# Cer 18:0;O2/23:0

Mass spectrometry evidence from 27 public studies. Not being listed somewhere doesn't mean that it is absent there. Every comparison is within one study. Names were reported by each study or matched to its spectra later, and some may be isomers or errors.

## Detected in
- liver (Mus musculus); 4 studies
- blood plasma (Homo sapiens); 3 studies
- cerebellum (Mus musculus); 2 studies
- hypothalamus (Mus musculus); 2 studies
- medulla (Mus musculus); 2 studies
- midbrain (Mus musculus); 2 studies
- pons (Mus musculus); 2 studies
- thalamus (Mus musculus); 2 studies
- lung (Mus musculus); 2 studies
- blood plasma (Rattus norvegicus); 2 studies
- subcutaneous adipose tissue (Homo sapiens); 1 study
- visceral adipose tissue (Homo sapiens); 1 study
- bone (Homo sapiens); 1 study
- intestinal lumen (Homo sapiens); 1 study
- stool (Homo sapiens); 1 study
- HCT116 spheroids (Homo sapiens); 1 study
- HT-29 spheroids (Homo sapiens); 1 study
- aortic valve (Homo sapiens); 1 study
- MIA PaCa-2 cells (Homo sapiens); 1 study
- brain (Mesocricetus auratus); 1 study
- feces (Mus musculus); 1 study
- small intestine (Mus musculus); 1 study
- cerebral cortex (Mus musculus); 1 study
- hippocampus (Mus musculus); 1 study
- olfactory bulb (Mus musculus); 1 study
- basal ganglia (Mus musculus); 1 study
- lung (Mus musculus with Mycobacterium tuberculosis); 1 study
- inguinal adipose tissue (Mus musculus); 1 study
- perigonadal adipose tissue (Mus musculus); 1 study
- choroid/RPE (Mus musculus); 1 study
- blood plasma (Mus musculus); 1 study
- liver tumor (Mus musculus); 1 study
- CD8+ T cells (Mus musculus); 1 study
- bone marrow-derived macrophages (Mus musculus); 1 study
- blood serum (Rattus norvegicus); 1 study
- liver (Rattus norvegicus); 1 study

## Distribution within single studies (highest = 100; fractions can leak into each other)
- Mus musculus: hypothalamus 100, pons 89, midbrain 84, medulla 77, down to olfactory bulb 9

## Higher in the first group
- fibrotic vs mildly diseased section, in tricuspid aortic valve tissue from female patients with fibro-calcific aortic valve disease: 2.2x (n=6)
- calcific vs mildly diseased section, in tricuspid aortic valve tissue from female patients with fibro-calcific aortic valve disease: 2.8x (n=6)
- calcific vs mildly diseased section, in tricuspid aortic valve tissue from male patients with fibro-calcific aortic valve disease: 2x (n=8)
- calcific vs mildly diseased section, in bicuspid aortic valve tissue from female patients with fibro-calcific aortic valve disease: 3.3x (n=4)
- calcific vs mildly diseased section, in bicuspid aortic valve tissue from male patients with fibro-calcific aortic valve disease: 3.8x (n=4)
- lauric acid-rich diet vs normal chow, both with vehicle, in plasma of female mice with experimental autoimmune encephalomyelitis: 3.4x (n=9)
- after meal vs before meal, high-fat diet, in blood plasma of rats fed a high-fat diet: 1.5x (n=10)

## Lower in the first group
- myriocin vs no myriocin, both on cis-unsaturated high-fat diet, in plasma of Ldlr-/- mice fed a 60% high-fat diet for 16 weeks: 9.7x (n=5)
- myriocin vs no myriocin, both on trans-unsaturated high-fat diet, in plasma of Ldlr-/- mice fed a 60% high-fat diet for 16 weeks: 6.1x (n=5)
- myriocin vs no myriocin, both on cis unsaturated fat high-fat diet, in blood plasma of Ldlr-/- mice fed a high-fat diet: 5.4x (n=9)
- myriocin vs no myriocin, both on trans unsaturated fat high-fat diet, in blood plasma of Ldlr-/- mice fed a high-fat diet: 5.5x (n=10)
- phosphoethanolamine (1 day) vs control medium, in activated OT-I CD8+ T cells from mice expanded in culture: 1.8x (n=5)
- phosphoethanolamine (5 days) vs control medium, in activated OT-I CD8+ T cells from mice expanded in culture: 2x (n=5)
- myriocin vs no myriocin, both on cis unsaturated high-fat diet, in liver of Ldlr-/- mice fed a high-fat diet: 3x (n=9)
- myriocin vs no myriocin, both on trans unsaturated high-fat diet, in liver of Ldlr-/- mice fed a high-fat diet: 2.1x (n=9)